Title: Adenosine 3'-phospho 5'-phosphosulfate transporter 2 (Slc35b3), Mus musculus

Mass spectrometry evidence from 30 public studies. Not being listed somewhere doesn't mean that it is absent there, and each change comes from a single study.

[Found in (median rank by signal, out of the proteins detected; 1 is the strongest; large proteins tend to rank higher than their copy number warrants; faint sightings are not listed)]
hepatoma cells: #2800 of 8600 (1 study)
Paneth cells (Mus musculus with Salmonella enterica): #2200 of 4600 (1 study)
testis: #3300 of 8400 (1 study)
T-cell blasts: #2400 of 4100 (1 study)
Paneth cells: #2500 of 4600 (1 study)
intestinal epithelial cells: #3300 of 7300 (1 study)
colon: #3900 of 9400 (2 studies, 3600 to 4200)
colon epithelial cells: #3200 of 5800 (2 studies, 1800 to 4500)
small intestine: #3500 of 6900 (1 study)
colon epithelium (Mus musculus with Citrobacter rodentium): #3400 of 6300 (1 study)
MII oocytes: #3100 of 5200 (2 studies, 2900 to 3300)
pancreas: #3800 of 7400 (2 studies, 2900 to 4600)
BV-2 cells: #4200 of 8100 (1 study)
late 2-cell embryo: #3400 of 5200 (2 studies, 3200 to 3600)
pancreatic islets: #4300 of 8500 (2 studies, 3900 to 4700)
liver: #5000 of 8600 (3 studies, 4600 to 5500)
IMG microglial cells: #5100 of 8300 (1 study)
embryonic fibroblasts: #5400 of 8500 (2 studies, 5100 to 5800)
fibroblasts: #5400 of 7900 (1 study)
kidney: #7000 of 11000 (1 study)

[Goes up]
Myc knockout vs control [splenic follicular B cells from mice, sorted and activated in culture with anti-IgM and IL-4 for 24 h]: 1.5× (n=3)
Compound 27 Elovl1 inhibitor (7 days) vs vehicle [membrane fraction of bone marrow cells from INR leukemic mice co-cultured with bone marrow endothelial cells]: 2.4× (n=3)
Usp30 knockout vs wild type, both restimulated with anti-CD3 for 4.5 h [in vitro activated cytotoxic T lymphocytes from mouse, maintained in IL-2]: 1.9× (n=4)
Usp30 knockout vs wild type, both restimulated with anti-CD3 for 4.5 h plus cycloheximide [in vitro activated cytotoxic T lymphocytes from mouse, maintained in IL-2]: 2× (n=4)
hepatocyte Tsc1 knockout vs wild type [livers of adult female mice after 24 h fasting]: 1.5× (n=4)
hepatocyte Tsc1 knockout with RagA GTP vs wild type [livers of adult female mice after 24 h fasting]: 2.6× (n=4)

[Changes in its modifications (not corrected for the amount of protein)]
Y11 phosphorylation (Q922Q5): full-length Fgfr2 overexpression vs GFP [mouse NMuMG mammary epithelial cells stably expressing the indicated construct]: quantified only in Fgfr2-FL (n=4)
Y11 phosphorylation (Q922Q5): Fgfr2 lacking exon 18 overexpression vs GFP [mouse NMuMG mammary epithelial cells stably expressing the indicated construct]: quantified only in Fgfr2-dE18 (n=4)
Y11 phosphotyrosine (Q922Q5): Fgfr2 lacking exon 18 vs full-length Fgfr2 [mouse NMuMG mammary epithelial cells stably expressing the indicated construct]: 1.9× lower (n=3)